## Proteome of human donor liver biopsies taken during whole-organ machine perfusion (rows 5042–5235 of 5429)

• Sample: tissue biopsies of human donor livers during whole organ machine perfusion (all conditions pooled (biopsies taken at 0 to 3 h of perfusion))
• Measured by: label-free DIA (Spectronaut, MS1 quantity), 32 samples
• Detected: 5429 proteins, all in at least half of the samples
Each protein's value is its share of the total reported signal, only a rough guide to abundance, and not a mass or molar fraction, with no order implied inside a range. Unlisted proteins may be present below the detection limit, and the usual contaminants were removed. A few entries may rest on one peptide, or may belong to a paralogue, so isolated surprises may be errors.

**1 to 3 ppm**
gene	description
AAAS	Aladin
AAR2	Protein AAR2 homolog
AATF	Protein AATF
ABCG2	Broad substrate specificity ATP-binding cassette transporter ABCG2
ABCG8	ATP-binding cassette sub-family G member 8
ABHD16B	ABHD16B
ABLIM2	Actin-binding LIM protein 2
ADRA2B	Alpha-2B adrenergic receptor
AKAP13	A-kinase anchor protein 13
ALKBH2	DNA oxidative demethylase ALKBH2
ANKH	Mineralization regulator ANKH
ANKS1A	Ankyrin repeat and SAM domain-containing protein 1A
AP5B1	AP-5 complex subunit beta-1
APBB2	Amyloid beta precursor protein binding family B member 2
ARHGEF2	Rho guanine nucleotide exchange factor 2
ARHGEF28	Rho guanine nucleotide exchange factor 28
ATF3	Cyclic AMP-dependent transcription factor ATF-3
ATG2B	Autophagy-related protein 2 homolog B
ATP11A	Phospholipid-transporting ATPase IH
BLOC1S1	Biogenesis of lysosome-related organelles complex 1 subunit 1
BLTP3A	Bridge-like lipid transfer protein family member 3A
BRAT1	Integrator complex assembly factor BRAT1
BTN3A3	Butyrophilin subfamily 3 member A3
CANT1	Soluble calcium-activated nucleotidase 1
CD99	CD99 antigen
CDC42EP4	Cdc42 effector protein 4
CEACAM1	Cell adhesion molecule CEACAM1
CHST14	Carbohydrate sulfotransferase 14
CHUK	Inhibitor of nuclear factor kappa-B kinase subunit alpha
CLCN3	H(+)/Cl(-) exchange transporter 3
CLCN5	H(+)/Cl(-) exchange transporter 5
CLGN	Calmegin
CLTA	Clathrin light chain A
CNBP	CCHC-type zinc finger nucleic acid binding protein
CNOT10	CCR4-NOT transcription complex subunit 10
COIL	Coilin
COL4A3	Collagen alpha-3(IV) chain
CORO2A	Coronin-2A
CSTF2T	Cleavage stimulation factor subunit 2 tau variant
CTDP1	RNA polymerase II subunit A C-terminal domain phosphatase
DBN1	Drebrin
DCP1B	mRNA-decapping enzyme 1B
DDX50	ATP-dependent RNA helicase DDX50
DIS3L2	DIS3-like exonuclease 2
DNAAF10	Dynein axonemal assembly factor 10
DNMT1	DNA (cytosine-5)-methyltransferase 1
DSC2	Desmocollin-2
DUS2	tRNA-dihydrouridine(20) synthase [NAD(P)+]-like
EFEMP1	EGF-containing fibulin-like extracellular matrix protein 1
EHBP1	EH domain-binding protein 1
EIF1B	Eukaryotic translation initiation factor 1b
EPX	Eosinophil peroxidase
F10	Coagulation factor X
FAM169A	Soluble lamin-associated protein of 75 kDa
FAM210B	Protein FAM210B, mitochondrial
FKBP1A	Peptidyl-prolyl cis-trans isomerase FKBP1A
FLNC	Filamin-C
FPGS	Folylpolyglutamate synthase, mitochondrial
GGT7	Glutathione hydrolase 7
GIT1	ARF GTPase-activating protein GIT1
GRB10	Growth factor receptor-bound protein 10
GTF2F2	General transcription factor IIF subunit 2
GTF3C1	General transcription factor 3C polypeptide 1
GUCA1B	Guanylyl cyclase-activating protein 2
H1-10	Histone H1.10
HELZ2	3'-5' exoribonuclease HELZ2
HERC6	Probable E3 ubiquitin-protein ligase HERC6
HERPUD1	Homocysteine-responsive endoplasmic reticulum-resident ubiquitin-like domain member 1 protein
HPCAL1	Hippocalcin-like protein 1
HSPA12A	Heat shock 70 kDa protein 12A
HSPA2	Heat shock-related 70 kDa protein 2
IDUA	Alpha-L-iduronidase
IFT140	Intraflagellar transport protein 140 homolog
IL18	Interleukin-18
IL4I1	L-amino-acid oxidase
IMPA2	Inositol monophosphatase 2
INTS10	Integrator complex subunit 10
INTS11	Integrator complex subunit 11
ITGA3	Integrin alpha-3
ITGA4	Integrin alpha-4
KANK3	KN motif and ankyrin repeat domain-containing protein 3
KHDRBS3	KH domain-containing, RNA-binding, signal transduction-associated protein 3
KLHL25	Kelch-like protein 25
KTI12	Protein KTI12 homolog
L1CAM	Neural cell adhesion molecule L1
LGALS3	Galectin-3
LUZP1	Leucine zipper protein 1
MALSU1	Mitochondrial assembly of ribosomal large subunit protein 1
MAP2K5	Dual specificity mitogen-activated protein kinase kinase 5
MCM7	DNA replication licensing factor MCM7
MED24	Mediator of RNA polymerase II transcription subunit 24
MGRN1	E3 ubiquitin-protein ligase MGRN1
MIB1	E3 ubiquitin-protein ligase MIB1
MOB2	MOB kinase activator 2
MORC2	ATPase MORC2
MPHOSPH8	M-phase phosphoprotein 8
MRM3	rRNA methyltransferase 3, mitochondrial
MTG1	Mitochondrial ribosome-associated GTPase 1
MTHFSD	Methenyltetrahydrofolate synthase domain-containing protein
MTMR14	Phosphatidylinositol-3,5-bisphosphate 3-phosphatase MTMR14
MYO10	Unconventional myosin-X
NAA35	N-alpha-acetyltransferase 35, NatC auxiliary subunit
NBN	Nibrin
NDRG3	Protein NDRG3
NEU2	Sialidase-2
NGB	Neuroglobin
NME7	Nucleoside diphosphate kinase homolog 7
NOL10	Nucleolar protein 10
NOL11	Nucleolar protein 11
NOM1	Nucleolar MIF4G domain-containing protein 1
NUB1	NEDD8 ultimate buster 1
OASL	2'-5'-oligoadenylate synthase-like protein
ORC4	Origin recognition complex subunit 4
PALM	Paralemmin-1
PARD3	Partitioning defective 3 homolog
PCBD2	Pterin-4-alpha-carbinolamine dehydratase 2
PCDHA13/PCDHA1	Protocadherin alpha-13
PCNT	Pericentrin
PDP1	[Pyruvate dehydrogenase [acetyl-transferring]]-phosphatase 1, mitochondrial
PGLYRP1	Peptidoglycan recognition protein 1
PLIN5	Perilipin-5
POLD1	DNA polymerase delta catalytic subunit
POLR1A	DNA-directed RNA polymerase I subunit RPA1
POTEE	POTE ankyrin domain family member E
PPP1R11	E3 ubiquitin-protein ligase PPP1R11
PRRC2A	Protein PRRC2A
PTCD1	Pentatricopeptide repeat-containing protein 1, mitochondrial
PTMA	Prothymosin alpha
PTP4A2	Protein tyrosine phosphatase type IVA 2
RASAL3	RAS protein activator like-3
RASGRP2	RAS guanyl-releasing protein 2
RHCE/RHD	Blood group Rh(CE) polypeptide
RIOK2	Serine/threonine-protein kinase RIO2
RMND5A	E3 ubiquitin-protein transferase RMND5A
RNASEL	2-5A-dependent ribonuclease
RNF31	E3 ubiquitin-protein ligase RNF31
RPL7L1	Ribosomal protein uL30-like
S1PR1	Sphingosine 1-phosphate receptor 1
SCAF4	SR-related and CTD-associated factor 4
SDC4	Syndecan-4
SDHAF1	Succinate dehydrogenase assembly factor 1, mitochondrial
SERPINA5	Plasma serine protease inhibitor
SESN2	Sestrin-2
SGSH	N-sulphoglucosamine sulphohydrolase
SGTA	Small glutamine-rich tetratricopeptide repeat-containing protein alpha
SIN3A	Paired amphipathic helix protein Sin3a
SLC17A2	Sodium-dependent phosphate transport protein 3
SLC23A2	Solute carrier family 23 member 2
SLC2A13	Proton myo-inositol cotransporter
SLC2A4	Solute carrier family 2, facilitated glucose transporter member 4
SLC4A1AP	Kanadaptin
SLC6A8	Sodium- and chloride-dependent creatine transporter 1
SMPD3	Sphingomyelin phosphodiesterase 3
SORT1	Sortilin
SPOUT1	28S rRNA (uridine-N(3))-methyltransferase
SPP2	Secreted phosphoprotein 24
SRBD1	S1 RNA-binding domain-containing protein 1
SRSF4	Serine/arginine-rich splicing factor 4
SRXN1	Sulfiredoxin-1
STS	Steryl-sulfatase
TANC1	Protein TANC1
TMEM134	Transmembrane protein 134
TMEM8B	Transmembrane protein 8B
TMEM94	Transmembrane protein 94
TNFRSF10B	Tumor necrosis factor receptor superfamily member 10B
TOMM34	Mitochondrial import receptor subunit TOM34
TPST2	Protein-tyrosine sulfotransferase 2
TRIO	Triple functional domain protein
TRMT1	tRNA (guanine(26)-N(2))-dimethyltransferase
TTC17	Tetratricopeptide repeat protein 17
TTYH3	Protein tweety homolog 3
UBAC1	Ubiquitin-associated domain-containing protein 1
UBE2E2	Ubiquitin-conjugating enzyme E2 E2
UEVLD	Ubiquitin-conjugating enzyme E2 variant 3
UNC13D	Protein unc-13 homolog D
UNC93A	Protein unc-93 homolog A
UPF2	Regulator of nonsense transcripts 2
UTP15	U3 small nucleolar RNA-associated protein 15 homolog
UTP6	U3 small nucleolar RNA-associated protein 6 homolog
VCAN	Versican core protein
VPS39	Vam6/Vps39-like protein
WDR24	GATOR2 complex protein WDR24
WDR93	WD repeat-containing protein 93
WWP2	NEDD4-like E3 ubiquitin-protein ligase WWP2
XAB2	Pre-mRNA-splicing factor SYF1
XPO6	Exportin-6
ZC3H11A	Zinc finger CCCH domain-containing protein 11A
ZC3H4	Zinc finger CCCH domain-containing protein 4
ZC3H7B	Zinc finger CCCH domain-containing protein 7B
ZDHHC17	Palmitoyltransferase ZDHHC17
ZNF334	Zinc finger protein 334
ZNF410	Zinc finger protein 410
ZNF552	Zinc finger protein 552
ZRANB2	Zinc finger Ran-binding domain-containing protein 2